**Chlamydomonas reinhardtii CHLRE_01g014000v5 (Uncharacterized protein)**

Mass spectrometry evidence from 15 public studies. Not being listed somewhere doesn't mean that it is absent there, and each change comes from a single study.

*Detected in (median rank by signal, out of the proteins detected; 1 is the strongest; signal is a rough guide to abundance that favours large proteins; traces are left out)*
cultured cells [rank 1200 of 2800 (13 studies, middle half 940 to 1500)]

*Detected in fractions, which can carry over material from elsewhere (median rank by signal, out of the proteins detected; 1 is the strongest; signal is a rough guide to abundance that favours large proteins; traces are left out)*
cultured cells, thylakoid membranes [rank 350 of 1300 (1 study)]

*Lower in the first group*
very low CO2 (24 h) vs high CO2, in wild type [Chlamydomonas reinhardtii CC-4349 cells grown photoautotrophically]: 1.8x (n=6)

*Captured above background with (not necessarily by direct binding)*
VIPP2-TurboID pull-down vs mCherry-TurboID, both after 2 mM H2O2 for 4 h, with added biotin [streptavidin pull-downs of biotinylated proteins from Chlamydomonas reinhardtii UVM4 cells]: 2.5x (n=3)